## SAUSA300_1007, Inositol monophosphatase family protein in Staphylococcus aureus

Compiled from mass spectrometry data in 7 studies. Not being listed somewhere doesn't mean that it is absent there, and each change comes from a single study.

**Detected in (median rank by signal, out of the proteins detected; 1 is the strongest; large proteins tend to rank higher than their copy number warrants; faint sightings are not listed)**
- cultured cells | rank 620 of 1400 (6 studies, 470 to 750)

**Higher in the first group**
- cells of Staphylococcus aureus USA300 LAC grown in TSB | 16 h vs 3 h of growth | 1.6-fold (n=4)
- Staphylococcus aureus JE2 (MRSA) cultures grown on agar | growth on bovine serum vs growth on BHI | 4.2-fold (n=5)
- Staphylococcus aureus JE2 (MRSA) cultures grown on agar | growth in milk vs growth on BHI | 3.9-fold (n=5)

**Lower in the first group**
- Staphylococcus aureus USA300 JE2 cultures in BHI broth | cefazolin (16 µg/mL) vs untreated | 1.6-fold (n=3)